## putA (Bifunctional protein PutA) in Acinetobacter baumannii

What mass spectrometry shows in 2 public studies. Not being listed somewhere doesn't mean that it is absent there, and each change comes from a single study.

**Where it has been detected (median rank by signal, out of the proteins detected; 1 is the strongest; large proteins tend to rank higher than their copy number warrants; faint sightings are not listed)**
cultured cells	no. 450 of 1600 (2 studies, 350 to 550)

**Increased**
lyophilized vs flash-frozen cell pellets before bead-beating [cultured Acinetobacter baumannii multi-drug resistant environmental strain AB472 cells grown in LB broth]: 2.4x (n=5)

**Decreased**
surA skp degP triple knockout vs wild type [whole-cell lysates of Acinetobacter baumannii AB5075 grown in LB]: 2.2x (n=3)